# Whole-cell proteome of human fibroblasts 6 hours after Sendai virus infection versus uninfected cells

Cultured human fibroblasts were infected with Sendai virus, a respirovirus used as a potent trigger of RIG-I/MDA5–MAVS antiviral signalling, and compared with uninfected cells after 6 hours. By this time, interferon-β produced by infected cells is driving expression of interferon-stimulated genes.

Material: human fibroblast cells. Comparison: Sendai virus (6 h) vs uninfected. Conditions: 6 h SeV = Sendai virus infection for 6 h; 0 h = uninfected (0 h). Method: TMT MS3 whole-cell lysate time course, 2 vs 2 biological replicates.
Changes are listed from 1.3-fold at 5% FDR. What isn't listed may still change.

Of 7331 proteins compared, 115 were higher and 30 lower in “6 h SeV” than in “0 h”.

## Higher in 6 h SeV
symbol	accession	description	organism	fold_change	consistent_replicates	q
OASL	Q15646	2'-5'-oligoadenylate synthase-like protein	Homo sapiens	9.9-fold	2/2	6e-08
OTUD1	Q5VV17	OTU domain-containing protein 1	Homo sapiens	8.2-fold	2/2	5e-07
IRF1	P10914	Interferon regulatory factor 1	Homo sapiens	8.1-fold	2/2	2e-07
CCL5	P13501	C-C motif chemokine 5	Homo sapiens	8-fold	2/2	2e-07
IFIT2	P09913	Interferon-induced protein with tetratricopeptide repeats 2	Homo sapiens	7.8-fold	2/2	6e-08
IFIT3	O14879	Interferon-induced protein with tetratricopeptide repeats 3	Homo sapiens	7.7-fold	2/2	5e-07
IL6	P05231	Interleukin-6	Homo sapiens	7.5-fold	2/2	6e-08
F	P12575	Fusion glycoprotein F0	Sendai virus	6.5-fold	2/2	2e-07
DUSP1	P28562	Dual specificity protein phosphatase 1	Homo sapiens	5.6-fold	2/2	3e-07
N	Q07097	Nucleoprotein	Sendai virus	5.3-fold	2/2	2e-07
IFIH1	Q9BYX4	Interferon-induced helicase C domain-containing protein 1	Homo sapiens	5-fold	2/2	2e-07
IFIT1	P09914	Antiviral innate immune response effector IFIT1	Homo sapiens	4.4-fold	2/2	2e-07
PTX3	P26022	Pentraxin-related protein PTX3	Homo sapiens	4.4-fold	2/2	2e-07
P/V/C	P14252	Phosphoprotein	Sendai virus	4.2-fold	2/2	2e-07
APOL6	Q9BWW8	Apolipoprotein L6	Homo sapiens	4.1-fold	2/2	3e-07
HERC5	Q9UII4	E3 ISG15--protein ligase HERC5	Homo sapiens	3.9-fold	2/2	5e-07
IFNB1	P01574	Interferon beta	Homo sapiens	3.8-fold	2/2	6e-07
IRAK2	O43187	Interleukin-1 receptor-associated kinase-like 2	Homo sapiens	3.7-fold	2/2	6e-07
MX2	P20592	Interferon-induced GTP-binding protein Mx2	Homo sapiens	3.5-fold	2/2	3e-07
HN	P19758	Hemagglutinin-neuraminidase	Sendai virus	3.5-fold	2/2	3e-07
ENC1	O14682	Ectoderm-neural cortex protein 1	Homo sapiens	3.3-fold	2/2	4e-07
MX1	P20591	Interferon-induced GTP-binding protein Mx1	Homo sapiens	3.3-fold	2/2	5e-07
IFI44	Q8TCB0	Interferon-induced protein 44	Homo sapiens	3.2-fold	2/2	3e-06
SNPH	O15079	Syntaphilin	Homo sapiens	3.2-fold	2/2	2e-06
RIGI	O95786	Antiviral innate immune response receptor RIG-I	Homo sapiens	3.1-fold	2/2	5e-07
TNFAIP3	P21580	Tumor necrosis factor alpha-induced protein 3	Homo sapiens	3-fold	2/2	6e-07
LRRN3	Q9H3W5	Leucine-rich repeat neuronal protein 3	Homo sapiens	2.9-fold	2/2	3e-06
M	P17748	Matrix protein	Sendai virus	2.8-fold	2/2	3e-06
ISG15	P05161	Ubiquitin-like protein ISG15	Homo sapiens	2.8-fold	2/2	9e-07
TENT5A	Q96IP4	Terminal nucleotidyltransferase 5A	Homo sapiens	2.7-fold	2/2	2e-06
MT1X	P80297	Metallothionein-1X	Homo sapiens	2.6-fold	2/2	1e-05
RNF149	Q8NC42	E3 ubiquitin-protein ligase RNF149	Homo sapiens	2.6-fold	2/2	1e-06
ZFP36	P26651	mRNA decay activator protein ZFP36	Homo sapiens	2.5-fold	2/2	2e-06
ETV3	P41162	ETS translocation variant 3	Homo sapiens	2.5-fold	2/2	8e-06
HERC6	Q8IVU3	Probable E3 ubiquitin-protein ligase HERC6	Homo sapiens	2.4-fold	2/2	5e-06
CFLAR	O15519	CASP8 and FADD-like apoptosis regulator	Homo sapiens	2.4-fold	2/2	8e-06
ZFP36L1	Q07352	mRNA decay activator protein ZFP36L1	Homo sapiens	2.3-fold	2/2	3e-06
PTGS2	P35354	Prostaglandin G/H synthase 2	Homo sapiens	2.3-fold	2/2	3e-06
GBP4	Q96PP9	Guanylate-binding protein 4	Homo sapiens	2.2-fold	2/2	6e-06
ZFP36L2	P47974	mRNA decay activator protein ZFP36L2	Homo sapiens	2.2-fold	2/2	5e-06
EURL	Q9NYK6	Protein EURL homolog	Homo sapiens	2.1-fold	2/2	5e-06
SDC4	P31431	Syndecan-4	Homo sapiens	2.1-fold	2/2	6e-06
EPSTI1	Q96J88	Epithelial-stromal interaction protein 1	Homo sapiens	2.1-fold	2/2	5e-05
JUN	P05412	Transcription factor Jun	Homo sapiens	2.1-fold	2/2	6e-06
KLF4	O43474	Krueppel-like factor 4	Homo sapiens	2-fold	2/2	0.002
DDX60L	Q5H9U9	Probable ATP-dependent RNA helicase DDX60-like	Homo sapiens	2-fold	2/2	7e-06
IRF2	P14316	Interferon regulatory factor 2	Homo sapiens	2-fold	2/2	0.0001
MCL1	Q07820	Induced myeloid leukemia cell differentiation protein Mcl-1	Homo sapiens	2-fold	2/2	1e-05
ZNFX1	Q9P2E3	NFX1-type zinc finger-containing protein 1	Homo sapiens	2-fold	2/2	1e-05
JUNB	P17275	Transcription factor JunB	Homo sapiens	1.9-fold	2/2	1e-05
SECTM1	Q8WVN6	Secreted and transmembrane protein 1	Homo sapiens	1.9-fold	2/2	0.0007
IGFBP6	P24592	Insulin-like growth factor-binding protein 6	Homo sapiens	1.9-fold	2/2	2e-05
PLEKHA4	Q9H4M7	Pleckstrin homology domain-containing family A member 4	Homo sapiens	1.9-fold	2/2	2e-05
MT1E	P04732	Metallothionein-1E	Homo sapiens	1.9-fold	2/2	0.001
SERPINE1	P05121	Plasminogen activator inhibitor 1	Homo sapiens	1.8-fold	2/2	2e-05
ISG20	Q96AZ6	Interferon-stimulated gene 20 kDa protein	Homo sapiens	1.8-fold	2/2	0.0003
CSF1	P09603	Macrophage colony-stimulating factor 1	Homo sapiens	1.8-fold	2/2	5e-05
NOCT	Q9UK39	Nocturnin	Homo sapiens	1.8-fold	2/2	0.0002
TRAF1	Q13077	TNF receptor-associated factor 1	Homo sapiens	1.8-fold	2/2	3e-05
APOL2	Q9BQE5	Apolipoprotein L2	Homo sapiens	1.8-fold	2/2	3e-05
TNFAIP2	Q03169	Tumor necrosis factor alpha-induced protein 2	Homo sapiens	1.7-fold	2/2	3e-05
ADAMTS4	O75173	A disintegrin and metalloproteinase with thrombospondin motifs 4	Homo sapiens	1.7-fold	2/2	5e-05
OAS1	P00973	2'-5'-oligoadenylate synthase 1	Homo sapiens	1.7-fold	2/2	0.003
B4GALT5	O43286	Beta-1,4-galactosyltransferase 5	Homo sapiens	1.7-fold	2/2	0.0002
PIK3R3	Q92569	Phosphatidylinositol 3-kinase regulatory subunit gamma	Homo sapiens	1.7-fold	2/2	0.0002
CCNB1	P14635	G2/mitotic-specific cyclin-B1	Homo sapiens	1.7-fold	2/2	6e-05
WASH6P	Q9NQA3	WAS protein family homolog 6	Homo sapiens	1.6-fold	2/2	0.0007
SQSTM1	Q13501	Sequestosome-1	Homo sapiens	1.6-fold	2/2	7e-05
TPRKB	Q9Y3C4	EKC/KEOPS complex subunit TPRKB	Homo sapiens	1.6-fold	2/2	0.02
PPP1R15A	O75807	Protein phosphatase 1 regulatory subunit 15A	Homo sapiens	1.6-fold	2/2	0.004
CEBPB	P17676	CCAAT/enhancer-binding protein beta	Homo sapiens	1.6-fold	2/2	0.0001
IL18	Q14116	Interleukin-18	Homo sapiens	1.6-fold	2/2	0.001
CLEC3B	P05452	Tetranectin	Homo sapiens	1.5-fold	2/2	0.0006
SEMA3D	O95025	Semaphorin-3D	Homo sapiens	1.5-fold	2/2	0.0003
CCND1	P24385	G1/S-specific cyclin-D1	Homo sapiens	1.5-fold	2/2	0.0003
CDC20	Q12834	Cell division cycle protein 20 homolog	Homo sapiens	1.5-fold	2/2	0.0002
CKAP2	Q8WWK9	Cytoskeleton-associated protein 2	Homo sapiens	1.5-fold	2/2	0.0002
HELZ2	Q9BYK8	3'-5' exoribonuclease HELZ2	Homo sapiens	1.5-fold	2/2	0.0002
POSTN	Q15063	Periostin	Homo sapiens	1.5-fold	2/2	0.0002
IRS2	Q9Y4H2	Insulin receptor substrate 2	Homo sapiens	1.5-fold	2/2	0.002
CD274	Q9NZQ7	Programmed cell death 1 ligand 1	Homo sapiens	1.5-fold	2/2	0.001
ZC3HAV1	Q7Z2W4	Zinc finger CCCH-type antiviral protein 1	Homo sapiens	1.5-fold	2/2	0.0003
ANGPTL2	Q9UKU9	Angiopoietin-related protein 2	Homo sapiens	1.5-fold	2/2	0.0003
GTSE1	Q9NYZ3	G2 and S phase-expressed protein 1	Homo sapiens	1.4-fold	2/2	0.002
F13A1	P00488	Coagulation factor XIII A chain	Homo sapiens	1.4-fold	2/2	0.003
GBP3	Q9H0R5	Guanylate-binding protein 3	Homo sapiens	1.4-fold	2/2	0.0005
BLZF1	Q9H2G9	Golgin-45	Homo sapiens	1.4-fold	2/2	0.0007
SLC20A1	Q8WUM9	Sodium-dependent phosphate transporter 1	Homo sapiens	1.4-fold	2/2	0.003
PARP14	Q460N5	Protein mono-ADP-ribosyltransferase PARP14	Homo sapiens	1.4-fold	2/2	0.0007
PRSS23	O95084	Serine protease 23	Homo sapiens	1.4-fold	2/2	0.0007
SOD2	P04179	Superoxide dismutase [Mn], mitochondrial	Homo sapiens	1.4-fold	2/2	0.0007
LRIG3	Q6UXM1	Leucine-rich repeats and immunoglobulin-like domains protein 3	Homo sapiens	1.4-fold	2/2	0.003
ELF1	P32519	ETS-related transcription factor Elf-1	Homo sapiens	1.4-fold	2/2	0.001
ZC3H12C	Q9C0D7	Probable ribonuclease ZC3H12C	Homo sapiens	1.4-fold	2/2	0.0008
SP110	Q9HB58	Sp110 nuclear body protein	Homo sapiens	1.4-fold	2/2	0.002
TSC22D4	Q9Y3Q8	TSC22 domain family protein 4	Homo sapiens	1.4-fold	2/2	0.01
SLC25A46	Q96AG3	Mitochondrial outer membrane protein SLC25A46	Homo sapiens	1.4-fold	2/2	0.002
REL	Q04864	Proto-oncogene c-Rel	Homo sapiens	1.4-fold	2/2	0.002
DTX3L	Q8TDB6	E3 ubiquitin-protein ligase DTX3L	Homo sapiens	1.4-fold	2/2	0.001
TACC3	Q9Y6A5	Transforming acidic coiled-coil-containing protein 3	Homo sapiens	1.4-fold	2/2	0.001
NR4A3	Q92570	Nuclear receptor subfamily 4 group A member 3	Homo sapiens	1.4-fold	2/2	0.001
TPX2	Q9ULW0	Targeting protein for Xklp2	Homo sapiens	1.4-fold	2/2	0.001
NUSAP1	Q9BXS6	Nucleolar and spindle-associated protein 1	Homo sapiens	1.4-fold	2/2	0.01
KIFC1	Q9BW19	Kinesin-like protein KIFC1	Homo sapiens	1.4-fold	2/2	0.001
PLSCR1	O15162	Phospholipid scramblase 1	Homo sapiens	1.3-fold	2/2	0.007
WEE1	P30291	Wee1-like protein kinase	Homo sapiens	1.3-fold	2/2	0.004
CENPF	P49454	Centromere protein F	Homo sapiens	1.3-fold	2/2	0.002
RND3	P61587	Rho-related GTP-binding protein RhoE	Homo sapiens	1.3-fold	2/2	0.002
PTN	P21246	Pleiotrophin	Homo sapiens	1.3-fold	2/2	0.002
HGFAC	Q04756	Hepatocyte growth factor activator serine protease	Homo sapiens	1.3-fold	2/2	0.002
SAMD9	Q5K651	Sterile alpha motif domain-containing protein 9	Homo sapiens	1.3-fold	2/2	0.002
NAB2	Q15742	NGFI-A-binding protein 2	Homo sapiens	1.3-fold	2/2	0.002
PIMREG	Q9BSJ6	Protein PIMREG	Homo sapiens	1.3-fold	2/2	0.01
CCN3	P48745	CCN family member 3	Homo sapiens	1.3-fold	2/2	0.03
MT2A	P02795	Metallothionein-2	Homo sapiens	1.3-fold	2/2	0.003

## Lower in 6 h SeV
gene	protein_id	protein_name	fold_change	consistent_replicates	q
NFKBIE	O00221	NF-kappa-B inhibitor epsilon	2.7-fold	2/2	1e-05
NFKBIB	Q15653	NF-kappa-B inhibitor beta	2.3-fold	2/2	3e-05
ZNF770	Q6IQ21	Zinc finger protein 770	2-fold	2/2	0.003
SEMA7A	O75326	Semaphorin-7A	1.8-fold	2/2	0.0001
ZFAND5	O76080	AN1-type zinc finger protein 5	1.7-fold	2/2	0.006
POLR2K	P53803	DNA-directed RNA polymerases I, II, and III subunit RPABC4	1.6-fold	2/2	0.02
IRF3	Q14653	Interferon regulatory factor 3	1.6-fold	2/2	9e-05
TJAP1	Q5JTD0	Tight junction-associated protein 1	1.5-fold	2/2	0.0002
TXNIP	Q9H3M7	Thioredoxin-interacting protein	1.5-fold	2/2	0.0002
TNIP2	Q8NFZ5	TNFAIP3-interacting protein 2	1.4-fold	2/2	0.001
BRI3	O95415	Membrane protein BRI3	1.4-fold	2/2	0.005
MITF	O75030	Microphthalmia-associated transcription factor	1.4-fold	2/2	0.04
CDC25C	P30307	M-phase inducer phosphatase 3	1.4-fold	2/2	0.002
USP22	Q9UPT9	Ubiquitin carboxyl-terminal hydrolase 22	1.4-fold	2/2	0.008
C19orf47	Q8N9M1	Uncharacterized protein C19orf47	1.4-fold	2/2	0.02
RNF6	Q9Y252	E3 ubiquitin-protein ligase RNF6	1.4-fold	2/2	0.006
TRAF6	Q9Y4K3	TNF receptor-associated factor 6	1.4-fold	2/2	0.001
MAVS	Q7Z434	Mitochondrial antiviral-signaling protein	1.4-fold	2/2	0.001
TSC22D2	O75157	TSC22 domain family protein 2	1.4-fold	2/2	0.001
SLC38A2	Q96QD8	Sodium-coupled neutral amino acid symporter 2	1.4-fold	2/2	0.002
ARID5B	Q14865	AT-rich interactive domain-containing protein 5B	1.3-fold	2/2	0.002
FBH1	Q8NFZ0	F-box DNA helicase 1	1.3-fold	2/2	0.007
TAF5	Q15542	Transcription initiation factor TFIID subunit 5	1.3-fold	2/2	0.05
ELL2	O00472	RNA polymerase II elongation factor ELL2	1.3-fold	2/2	0.002
CNBP	P62633	CCHC-type zinc finger nucleic acid binding protein	1.3-fold	2/2	0.03
TERT	O14746	Telomerase reverse transcriptase	1.3-fold	2/2	0.002
MFF	Q9GZY8	Mitochondrial fission factor	1.3-fold	2/2	0.01
SORT1	Q99523	Sortilin	1.3-fold	2/2	0.003
CYBA	P13498	Cytochrome b-245 light chain	1.3-fold	2/2	0.02
ARK2N	Q96B23	Protein ARK2N	1.3-fold	2/2	0.003

Interferon-stimulated proteins (OASL, IFIT1–3, MX1/2, HERC5, ISG15, RIG-I, MDA5) rise together with IL6, CCL5, IRF1 and interferon-β. Lower levels of MAVS, IRF3, TRAF6 and the NF-κB inhibitors NFKBIE and NFKBIB fit the turnover of signalling components once the pathway is activated.